## glnD, Bifunctional uridylyltransferase/uridylyl-removing enzyme, Acinetobacter baumannii

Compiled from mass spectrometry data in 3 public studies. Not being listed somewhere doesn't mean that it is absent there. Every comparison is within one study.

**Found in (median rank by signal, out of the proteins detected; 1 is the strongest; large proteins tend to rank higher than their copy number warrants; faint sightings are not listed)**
cultured cells; no. 1000 of 2000 (2 studies, 890 to 1200)

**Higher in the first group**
membrane fractions of Acinetobacter baumannii AB5075 grown in LB | surA skp degP triple knockout vs wild type | quantified only in triple knockout (n=3)
cultured Acinetobacter baumannii multi-drug resistant environmental strain AB472 cells grown in LB broth | lyophilized vs flash-frozen cell pellets before bead-beating | 9.1× (n=5)